**Rattus norvegicus Pcnx1 Pecanex-like protein 1**

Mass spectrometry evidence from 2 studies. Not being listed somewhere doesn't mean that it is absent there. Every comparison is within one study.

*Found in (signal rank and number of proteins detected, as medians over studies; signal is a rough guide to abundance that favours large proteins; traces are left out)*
primary hepatocytes: no. 840 of 2200 (1 study)

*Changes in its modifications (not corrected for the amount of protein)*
S350 phosphorylation (E9PSU6): DNP vs untreated — differentiated rat L6 myotubes — 2x higher (n=4)
S350 phosphorylation (E9PSU6): hyperosmotic stress vs untreated — differentiated rat L6 myotubes — 4.6x higher (n=3)
S723 phosphorylation (E9PSU6): aripiprazole vs untreated — differentiated rat L6 myotubes — 2.3x higher (n=4)